# Vitis vinifera VIT_01s0010g02460 – Glyceraldehyde-3-phosphate dehydrogenase

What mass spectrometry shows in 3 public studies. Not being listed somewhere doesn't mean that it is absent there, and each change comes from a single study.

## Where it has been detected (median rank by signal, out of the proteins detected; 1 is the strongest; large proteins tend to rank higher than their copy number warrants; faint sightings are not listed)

* berry skin (Vitis vinifera with Vitis berlandieri with Vitis riparia)	no. 35 of 1000 (1 study)
* leaf petiole (Vitis vinifera with Grapevine red blotch virus)	no. 97 of 4000 (1 study)
* berry skin	no. 80 of 1000 (1 study)
* berry skin (Vitis vinifera with Vitis labrusca)	no. 90 of 820 (1 study)
* leaf petiole	no. 330 of 3900 (1 study)
* berry mesocarp	no. 550 of 1400 (1 study)
* young leaf (Vitis vinifera with Grapevine red blotch virus)	no. 980 of 2400 (1 study)
* leaf (Vitis vinifera with Grapevine red blotch virus)	no. 1200 of 3000 (1 study)
* leaf	no. 1400 of 2900 (1 study)
* young leaf	no. 1300 of 2400 (1 study)

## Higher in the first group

* veraison vs pre-veraison — berry mesocarp of Niagara Rosada grapevine — 6-fold (n=3)
* post-veraison vs pre-veraison — berry mesocarp of Niagara Rosada grapevine — 10-fold (n=3)
* post-veraison vs veraison — berry mesocarp of Niagara Rosada grapevine — 1.7-fold (n=3)
* Grapevine red blotch virus infection vs non-infected — leaf petioles of field-grown Gamay grapevines — 2.7-fold (n=3)